## PRPF4 – U4/U6 small nuclear ribonucleoprotein Prp4 in Bos taurus

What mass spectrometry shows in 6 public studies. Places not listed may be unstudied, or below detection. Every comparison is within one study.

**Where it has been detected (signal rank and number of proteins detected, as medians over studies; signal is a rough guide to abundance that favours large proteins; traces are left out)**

• MDBK cells | no. 730 of 3100 (1 study)
• MDBK cells (Bos taurus with Caprine alphaherpesvirus 1) | no. 870 of 3100 (1 study)
• myoblasts | no. 1200 of 4800 (1 study)
• anterior pituitary | no. 1800 of 3800 (1 study)
• arcuate nucleus | no. 2800 of 4300 (1 study)
• testis | no. 3100 of 4400 (1 study)

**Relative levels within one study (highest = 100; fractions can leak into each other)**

• endometrium decellularized extracellular matrix 100, ovarian cortex decellularized extracellular matrix 58, ovarian medulla decellularized extracellular matrix 52, oviduct decellularized extracellular matrix 49

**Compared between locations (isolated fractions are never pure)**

• endometrium vs oviduct — Bos taurus decellularized extracellular matrix — 2-fold higher (n=10)